**Chlorocebus sabaeus Coiled-coil domain containing 124 (CCDC124)**

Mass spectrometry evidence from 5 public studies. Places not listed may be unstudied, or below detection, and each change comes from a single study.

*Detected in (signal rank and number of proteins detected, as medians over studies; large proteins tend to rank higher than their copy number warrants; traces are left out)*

Vero E6 cells (Chlorocebus sabaeus with Severe acute respiratory syndrome coronavirus 2); rank 970 of 4300 (4 studies, 860 to 1600)
Vero E6 cells; rank 1300 of 5100 (2 studies, 970 to 1500)
COS-7 cells; rank 1800 of 7900 (1 study)